== Sus scrofa Zinc finger C3HC-type containing 1 (ZC3HC1) [F1SMR6] ==

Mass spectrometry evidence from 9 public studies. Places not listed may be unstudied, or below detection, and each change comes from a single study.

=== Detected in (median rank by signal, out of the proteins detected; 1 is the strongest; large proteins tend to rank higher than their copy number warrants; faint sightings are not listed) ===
granulosa cells — #1100 of 4300 (1 study)
pancreatic ductal organoids — #2300 of 8300 (1 study)
caudate nucleus — #2400 of 5100 (1 study)
pancreas — #3000 of 6500 (2 studies, 2800 to 3200)
lung — #2800 of 4600 (1 study)
longissimus dorsi muscle — #3000 of 5100 (1 study)
liver — #3200 of 5600 (1 study)
lung — #3700 of 6100 (1 study)

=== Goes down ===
longissimus dorsi muscle of large-body Lijiang pigs; 6 months vs 0 months old, large-body Lijiang pigs: 2.7× (n=3)